# Xenopus tropicalis Calmodulin 1 (Phosphorylase kinase, delta) (calm1)

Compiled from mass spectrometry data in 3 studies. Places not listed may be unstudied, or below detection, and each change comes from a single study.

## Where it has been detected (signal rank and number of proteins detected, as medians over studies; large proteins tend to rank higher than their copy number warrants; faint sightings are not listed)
* toe tip: rank 39 of 2300 (1 study)
* back skin: rank 56 of 2100 (1 study)
* toe tip with claw: rank 69 of 2100 (1 study)
* stratum corneum: rank 70 of 290 (1 study)

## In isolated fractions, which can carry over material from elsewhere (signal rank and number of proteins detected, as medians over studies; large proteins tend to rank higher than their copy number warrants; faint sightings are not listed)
* skin, stratum corneum: rank 180 of 1200 (1 study)